tia1 – Cytotoxic granule associated RNA binding protein TIA1, Danio rerio [Q7ZVY0]

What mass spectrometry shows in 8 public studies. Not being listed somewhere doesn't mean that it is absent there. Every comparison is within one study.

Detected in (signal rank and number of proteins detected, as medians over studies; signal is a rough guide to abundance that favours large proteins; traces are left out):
- liver  rank 480 of 5200 (1 study)
- PAC2 cells  rank 1000 of 6400 (1 study)
- embryo  rank 950 of 3800 (3 studies, 850 to 1400)
- larva  rank 800 of 1300 (1 study)
- endothelial cells  rank 1100 of 2000 (1 study)
- larval trunk  rank 3200 of 5700 (1 study)

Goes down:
- day 28 (late stationary phase) vs day 4 (early exponential phase) — zebrafish PAC2 embryonic cell line cultured cells — 1.7× (n=3)